## Methylcrotonoyl-CoA carboxylase 1 (MCCC1), Chlorocebus sabaeus

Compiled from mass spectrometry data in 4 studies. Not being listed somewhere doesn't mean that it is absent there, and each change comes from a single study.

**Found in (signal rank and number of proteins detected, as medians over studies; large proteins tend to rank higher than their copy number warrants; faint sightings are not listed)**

- COS-7 cells	rank 2500 of 7900 (1 study)
- Vero E6 cells (Chlorocebus sabaeus with Severe acute respiratory syndrome coronavirus 2)	rank 2700 of 5300 (2 studies, 1400 to 4000)
- Vero E6 cells	rank 3100 of 5100 (2 studies, 2100 to 4200)